# Rv3131 Putative NAD(P)H nitroreductase Rv3131 in Mycobacterium tuberculosis [P9WIZ7]

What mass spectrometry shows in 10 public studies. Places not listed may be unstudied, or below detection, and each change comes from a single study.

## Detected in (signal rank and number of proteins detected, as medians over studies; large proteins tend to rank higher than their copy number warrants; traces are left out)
  cultured cells [no. 150 of 2100 (10 studies, middle half 110 to 370)]

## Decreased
  corramycin (0.125x MIC, 5 d) vs DMSO [Mycobacterium tuberculosis H37Ra cells grown in 7H9 medium with OADC]: 5× (n=4)
  acid stress pH 4.5 vs pH 6.5 [cell lysate of Mycobacterium tuberculosis clinical isolate S169 cultures]: 21× (n=3)